## ZMO0565 ATP-dependent helicase HrpB in Zymomonas mobilis

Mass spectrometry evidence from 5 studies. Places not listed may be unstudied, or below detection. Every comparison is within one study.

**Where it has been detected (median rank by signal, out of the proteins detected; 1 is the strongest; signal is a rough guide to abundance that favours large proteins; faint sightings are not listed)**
- cultured cells — no. 980 of 1500 (5 studies, 670 to 1000)

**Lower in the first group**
- cellobiose-adapted growth vs glucose growth [cell pellets of Zymomonas mobilis ZM4 expressing Caulobacter crescentus glycosyl hydrolase GH3]: 2.6× (n=3)
- 6 h vs first sample during ammonium-limited shift to N2 fixation [anaerobic minimal-medium cultures of Zymomonas mobilis ZM4 grown on glucose]: 1.8× (n=3)
- 50% hydrolysate vs minimal medium [Zymomonas mobilis ZM4 cultures grown anaerobically]: 1.9× (n=3)
- 100% hydrolysate vs minimal medium [Zymomonas mobilis ZM4 cultures grown anaerobically]: 1.6× (n=3)
- 0.6 M ethanol vs untreated minimal medium [Zymomonas mobilis ZM4 cultures grown anaerobically]: 2× (n=3)
- 0.8 M ethanol vs untreated minimal medium [Zymomonas mobilis ZM4 cultures grown anaerobically]: 2.9× (n=3)
- 0.15 M isobutanol vs untreated minimal medium [Zymomonas mobilis ZM4 cultures grown anaerobically]: 4.3× (n=4)